Title: TGGT1_313140, isocitrate dehydrogenase, Toxoplasma gondii

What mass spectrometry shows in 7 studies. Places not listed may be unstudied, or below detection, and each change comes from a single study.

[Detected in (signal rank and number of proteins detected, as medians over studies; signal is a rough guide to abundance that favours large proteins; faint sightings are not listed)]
• tachyzoites  #180 of 4400 (3 studies, 100 to 230)
• cultured cells  #200 of 2600 (1 study)

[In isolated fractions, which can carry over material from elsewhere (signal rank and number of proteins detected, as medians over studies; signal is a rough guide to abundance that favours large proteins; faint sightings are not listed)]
• tachyzoites, secreted proteins  #82 of 610 (1 study)
• tachyzoites, vesicle-depleted supernatant  #98 of 510 (1 study)

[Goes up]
• Toxoplasma gondii infection vs uninfected, in cultured human cells: quantified only in infected (n=6)
• 1% oxygen vs 21% oxygen, in parasites with wild-type TgPRO, in Toxoplasma gondii tachyzoites (RH dKU80 background) complemented with TgPRO, grown in human fibroblasts and isolated: 1.3× (n=3)